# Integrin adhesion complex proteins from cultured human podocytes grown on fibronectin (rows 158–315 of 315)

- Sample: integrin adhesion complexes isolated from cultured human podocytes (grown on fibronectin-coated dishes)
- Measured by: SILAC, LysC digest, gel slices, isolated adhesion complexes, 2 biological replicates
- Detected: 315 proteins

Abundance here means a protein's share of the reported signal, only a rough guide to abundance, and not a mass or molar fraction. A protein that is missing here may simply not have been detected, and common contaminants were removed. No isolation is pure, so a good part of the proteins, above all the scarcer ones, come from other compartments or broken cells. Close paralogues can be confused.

Rank,Gene,Protein name,Share (ppm),Usual location
158,RPL21,Large ribosomal subunit protein eL21,310,cytoplasm and cytosol
159,HSP90B1,Endoplasmin,300,endoplasmic reticulum and sarcoplasmic reticulum lumen
160,SDHB,"Succinate dehydrogenase [ubiquinone] iron-sulfur subunit, mitochondrial",290,mitochondrion
161,CYCS,Cytochrome c,290,mitochondrion
162,IDH3A,"Isocitrate dehydrogenase [NAD] subunit alpha, mitochondrial",290,mitochondrion
163,AK2,"Adenylate kinase 2, mitochondrial",280,mitochondrion
164,NDUFA4,Cytochrome c oxidase subunit NDUFA4,280,mitochondrion
165,ERC1,ELKS/Rab6-interacting/CAST family member 1,280,cytoplasm and cytoskeleton
166,HNRNPA3,Heterogeneous nuclear ribonucleoprotein A3,270,nucleus
167,H1-0,Histone H1.0,270,nucleus and chromosome
168,AP2B1,AP-2 complex subunit beta,260,cell membrane and membrane
169,SEPTIN11,Septin-11,260,cytoplasm and cytoskeleton
170,KPNB1,Importin subunit beta-1,260,cytoplasm and nucleus
171,RAN,GTP-binding nuclear protein Ran,260,nucleus and cytoplasm
172,CAPRIN1,Caprin-1,260,cytoplasm and cytoplasmic ribonucleoprotein granule
173,RRBP1,Ribosome-binding protein 1,250,endoplasmic reticulum
174,PPFIBP1,Liprin-beta-1,250,cytoplasm and cell cortex
175,FUS/TAF15,RNA-binding protein FUS,250,nucleus
176,RPS2,Small ribosomal subunit protein uS5,240,cytoplasm and nucleus
177,U2AF2,Splicing factor U2AF 65 kDa subunit,240,nucleus
178,LMNA,Prelamin-A/C,240,nucleus and nucleoplasm
179,LUZP1,Leucine zipper protein 1,240,cytoplasm and cytoskeleton
180,CLTB,Clathrin light chain B,230,cytoplasmic vesicle membrane and membrane
181,RSU1,Ras suppressor protein 1,220,
182,NOP16,Nucleolar protein 16,220,nucleus and nucleolus
183,PDIA3,Protein disulfide-isomerase A3,210,endoplasmic reticulum and melanosome
184,HIBADH,"3-hydroxyisobutyrate dehydrogenase, mitochondrial",210,mitochondrion
185,HMGA2,High mobility group protein HMGI-C,210,nucleus
186,PC,"Pyruvate carboxylase, mitochondrial",210,mitochondrion
187,HNRNPA2B1,Heterogeneous nuclear ribonucleoproteins A2/B1,200,nucleus and nucleoplasm
188,MTHFD1,"C-1-tetrahydrofolate synthase, cytoplasmic",200,cytoplasm
189,POSTN,Periostin,190,Golgi and secreted
190,RPL3,Large ribosomal subunit protein uL3,190,nucleus and nucleolus
191,PAWR,PRKC apoptosis WT1 regulator protein,190,cytoplasm and nucleus
192,ITGB3,Integrin beta-3,190,cell membrane and cell projection
193,ASS1,Argininosuccinate synthase,190,cytoplasm and cytosol
194,CLIC1,Chloride intracellular channel protein 1,180,nucleus and cytoplasm
195,CCT4,T-complex protein 1 subunit delta,180,cytoplasm and melanosome
196,TUBB4A,Tubulin beta-4A chain,180,cytoplasm and cytoskeleton
197,MARCKS,Myristoylated alanine-rich C-kinase substrate,180,cell membrane and cytoplasm
198,DLD,"Dihydrolipoyl dehydrogenase, mitochondrial",170,mitochondrion and nucleus
199,EPB41L2,Band 4.1-like protein 2,170,cytoplasm and cytoskeleton
200,CCT2,T-complex protein 1 subunit beta,170,cytoplasm
201,PPP1R12A,Protein phosphatase 1 regulatory subunit 12A,170,cytoplasm and cytoskeleton
202,ACTR1A/ACTR1B,Alpha-centractin,160,cytoplasm and cytoskeleton
203,KHDRBS1/KHDRBS2,"KH domain-containing, RNA-binding, signal transduction-associated protein 1",160,nucleus and cytoplasm
204,CAT,Catalase,160,peroxisome
205,PHB2,Prohibitin-2,160,mitochondrion and cytoplasm
206,CAPZA1/CAPZA2,F-actin-capping protein subunit alpha-1,150,cytoplasm and cytoskeleton
207,PPIA/PPIAL4D/PPIAL4A,Peptidyl-prolyl cis-trans isomerase A,150,cytoplasm and secreted
208,PDAP1,28 kDa heat- and acid-stable phosphoprotein,150,
209,DYNC1H1,Cytoplasmic dynein 1 heavy chain 1,150,cytoplasm and cytoskeleton
210,SERPINE1,Plasminogen activator inhibitor 1,140,secreted
211,RPLP0/RPLP0P6,Large ribosomal subunit protein uL10,140,nucleus and cytoplasm
212,TAGLN,Transgelin,140,cytoplasm
213,RPL4,Large ribosomal subunit protein uL4,140,cytoplasm
214,FBL,rRNA 2'-O-methyltransferase fibrillarin,140,nucleus and nucleolus
215,EPRS1,Bifunctional glutamate/proline--tRNA ligase,140,cytoplasm and cytosol
216,CCDC137,Coiled-coil domain-containing protein 137,130,chromosome
217,RPL18,Large ribosomal subunit protein eL18,130,cytoplasm and cytosol
218,UQCRC1,"Cytochrome b-c1 complex subunit 1, mitochondrial",130,mitochondrion
219,G3BP2,Ras GTPase-activating protein-binding protein 2,130,cytoplasm and stress granule
220,HMGB2,High mobility group protein B2,130,nucleus and chromosome
221,TGFBI,Transforming growth factor-beta-induced protein ig-h3,130,secreted and extracellular space
222,DDX3X/DDX3Y,ATP-dependent RNA helicase DDX3X,130,cell membrane and nucleus
223,TNC,Tenascin,120,secreted and extracellular space
224,DDX5,Probable ATP-dependent RNA helicase DDX5,120,nucleus and nucleolus
225,LRRFIP1,Leucine-rich repeat flightless-interacting protein 1,120,nucleus and cytoplasm
226,EIF4G1,Eukaryotic translation initiation factor 4 gamma 1,120,cytoplasm and nucleus
227,SERPINH1,Serpin H1,110,endoplasmic reticulum
228,PGAM1/PGAM2/PGAM4,Phosphoglycerate mutase 1,110,
229,ANXA1,Annexin A1,110,nucleus and cytoplasm
230,CSRP1,Cysteine and glycine-rich protein 1,110,nucleus
231,VCP,Transitional endoplasmic reticulum ATPase,110,cytoplasm and cytosol
232,EIF3A,Eukaryotic translation initiation factor 3 subunit A,110,cytoplasm
233,GOT2,"Aspartate aminotransferase, mitochondrial",110,mitochondrion and cell membrane
234,CFL1,Cofilin-1,100,nucleus and cytoplasm
235,VIL1,Villin-1,100,cytoplasm and cytoskeleton
236,TES,Testin,100,cytoplasm and cell junction
237,ACTR2,Actin-related protein 2,100,cytoplasm and cytoskeleton
238,CENPV,Centromere protein V,99,chromosome and centromere
239,RPS23,Small ribosomal subunit protein uS12,99,cytoplasm and cytosol
240,NAP1L1,Nucleosome assembly protein 1-like 1,96,nucleus and melanosome
241,MAPRE1,Microtubule-associated protein RP/EB family member 1,95,cytoplasm and cytoskeleton
242,TKT,Transketolase,95,
243,HNRNPD,Heterogeneous nuclear ribonucleoprotein D0,91,nucleus and cytoplasm
244,TJP2,Tight junction protein 2,90,cell junction and adherens junction
245,PXN,Paxillin,89,cytoplasm and cytoskeleton
246,RPL10A,Large ribosomal subunit protein uL1,88,cytoplasm
247,RPS24,Small ribosomal subunit protein eS24,86,cytoplasm and nucleus
248,GPI,Glucose-6-phosphate isomerase,85,cytoplasm and secreted
249,LSM12,Protein LSM12,84,cytoplasm
250,RPL13A/RPL13AP3,Large ribosomal subunit protein uL13,84,cytoplasm
251,MACF1,"Microtubule-actin cross-linking factor 1, isoforms 1/2/3/4/5",80,cytoplasm and cytoskeleton
252,TTN,Titin,79,cytoplasm and nucleus
253,RPL35,Large ribosomal subunit protein uL29,78,cytoplasm
254,HNRNPK,Heterogeneous nuclear ribonucleoprotein K,75,cytoplasm and nucleus
255,TMA16,Translation machinery-associated protein 16,74,nucleus
256,RPS9,Small ribosomal subunit protein uS4,72,cytoplasm and nucleus
257,MYBBP1A,Myb-binding protein 1A,71,cytoplasm and nucleus
258,CD2AP,CD2-associated protein,70,cytoplasm and cytoskeleton
259,PDHB,"Pyruvate dehydrogenase E1 component subunit beta, mitochondrial",70,mitochondrion
260,DDX21,Nucleolar RNA helicase 2,70,nucleus and nucleolus
261,PAICS,Bifunctional phosphoribosylaminoimidazole carboxylase/phosphoribosylaminoimidazole succinocarboxamide synthetase,70,
262,NES,Nestin,69,
263,ARHGEF7/ARHGEF6,Rho guanine nucleotide exchange factor 7,68,cell junction and focal adhesion
264,C1QTNF3,Complement C1q tumor necrosis factor-related protein 3,66,secreted
265,ANXA5,Annexin A5,64,
266,COQ9,"Ubiquinone biosynthesis protein COQ9, mitochondrial",64,mitochondrion
267,DAB2,Disabled homolog 2,61,cytoplasm and cytoplasmic vesicle
268,CKAP5,Cytoskeleton-associated protein 5,60,cytoplasm and cytoskeleton
269,VDAC2,Non-selective voltage-gated ion channel VDAC2,59,mitochondrion and membrane
270,ACAA2,"3-ketoacyl-CoA thiolase, mitochondrial",59,mitochondrion
271,KTN1,Kinectin,58,endoplasmic reticulum
272,MARS1,"Methionine--tRNA ligase, cytoplasmic",58,cytoplasm and cytosol
273,ACAT2,"Acetyl-CoA acetyltransferase, cytosolic",56,cytoplasm and cytosol
274,COLGALT1,Procollagen galactosyltransferase 1,54,endoplasmic reticulum
275,RPL6,Large ribosomal subunit protein eL6,54,cytoplasm and cytosol
276,CRTAP,Cartilage-associated protein,53,secreted and extracellular space
277,PARK7,Parkinson disease protein 7,53,cell membrane and cytoplasm
278,RANBP1,Ran-specific GTPase-activating protein,52,
279,CALB1,Calbindin,52,
280,ACLY,ATP-citrate synthase,51,cytoplasm and cytosol
281,PHLDB2,Pleckstrin homology-like domain family B member 2,50,cytoplasm and cell cortex
282,MVP,Major vault protein,49,cytoplasm and nucleus
283,ECHS1,"Enoyl-CoA hydratase, mitochondrial",48,mitochondrion
284,TLN2,Talin-2,47,cytoplasm and cell junction
285,DLAT,"Dihydrolipoyllysine-residue acetyltransferase component of pyruvate dehydrogenase complex, mitochondrial",46,mitochondrion
286,SYNCRIP,Heterogeneous nuclear ribonucleoprotein Q,45,cytoplasm and microsome
287,ILF2,Interleukin enhancer-binding factor 2,45,nucleus and nucleolus
288,HSPA9,"Stress-70 protein, mitochondrial",42,mitochondrion and nucleus
289,ENAH,Protein enabled homolog,40,cytoplasm and cytoskeleton
290,CLIC4,Chloride intracellular channel protein 4,40,cytoplasm and cytoskeleton
291,CCT3,T-complex protein 1 subunit gamma,40,cytoplasm
292,EWSR1,RNA-binding protein EWS,38,nucleus and cytoplasm
293,HADHA,"Trifunctional enzyme subunit alpha, mitochondrial",38,mitochondrion
294,MYL6,Myosin light polypeptide 6,37,
295,RPL7,Large ribosomal subunit protein uL30,36,cytoplasm
296,SMCHD1,Structural maintenance of chromosomes flexible hinge domain-containing protein 1,36,chromosome
297,HADH,"Hydroxyacyl-coenzyme A dehydrogenase, mitochondrial",35,mitochondrion
298,BASP1,Brain acid soluble protein 1,35,cell membrane and cell projection
299,PPP2R1A,Serine/threonine-protein phosphatase 2A 65 kDa regulatory subunit A alpha isoform,34,cytoplasm and nucleus
300,SUCLG2,"Succinate--CoA ligase [GDP-forming] subunit beta, mitochondrial",31,mitochondrion
301,STIP1,Stress-induced-phosphoprotein 1,29,cytoplasm and nucleus
302,MARCKSL1,MARCKS-related protein,29,cytoplasm and cytoskeleton
303,SUCLG1,"Succinate--CoA ligase [ADP/GDP-forming] subunit alpha, mitochondrial",29,mitochondrion
304,LMO7,LIM domain only protein 7,24,
305,EDIL3,EGF-like repeat and discoidin I-like domain-containing protein 3,20,secreted
306,EIF2S2,Eukaryotic translation initiation factor 2 subunit 2,20,cytoplasm and cytosol
307,HMGN1,Non-histone chromosomal protein HMG-14,18,nucleus and cytoplasm
308,LARS1,"Leucine--tRNA ligase, cytoplasmic",16,cytoplasm
309,BCL2L2/PABPN1,Bcl-2-like protein 2,15,mitochondrion
310,OXCT1,"Succinyl-CoA:3-ketoacid coenzyme A transferase 1, mitochondrial",14,mitochondrion
311,ATP6V1E1/ATP6V1E2,V-type proton ATPase subunit E 1,13,apical cell membrane and cytoplasmic vesicle
312,ATP5F1C,"ATP synthase F(1) complex subunit gamma, mitochondrial",8.8,mitochondrion
313,EIF3H,Eukaryotic translation initiation factor 3 subunit H,6.9,cytoplasm
314,GATD3,"Glutamine amidotransferase-like class 1 domain-containing protein 3, mitochondrial",3.3,mitochondrion
315,ZNF22,Zinc finger protein 22,0.52,nucleus